## Macaca mulatta CTSF Cathepsin F

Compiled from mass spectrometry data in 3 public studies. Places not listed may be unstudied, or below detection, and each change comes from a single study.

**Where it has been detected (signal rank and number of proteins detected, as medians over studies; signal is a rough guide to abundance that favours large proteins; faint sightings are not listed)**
* cerebrospinal fluid — #440 of 750 (1 study)
* seminal plasma — #820 of 1600 (1 study)
* adrenal gland — #3700 of 7100 (1 study)
* pituitary gland — #4100 of 7200 (1 study)
* aortic arch — #3300 of 4800 (1 study)

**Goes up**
* aortic arch of female rhesus macaques; elderly (23-27 years) vs juvenile (3 years): 2.9-fold (n=4)
* aortic arch of female rhesus macaques; elderly (23-27 years) vs young adult (7-8 years): 3.7-fold (n=4)